**LOC100191598 (17.4 kDa class III heat shock protein), Zea mays**

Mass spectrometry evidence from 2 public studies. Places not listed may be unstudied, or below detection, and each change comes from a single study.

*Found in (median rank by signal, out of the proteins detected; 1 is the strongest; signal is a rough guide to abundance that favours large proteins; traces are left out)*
leaf  #1200 of 1700 (1 study)

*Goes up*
PEG osmotic stress vs control in tolerant line [leaves of popcorn maize seedlings of the osmotic-tolerant inbred line 1824-2]: quantified only in Tolerant PEG (n=3)
PEG osmotic stress vs control in sensitive line [leaves of popcorn maize seedlings of the osmotic-sensitive inbred line 1877-3]: quantified only in Sensitive PEG (n=3)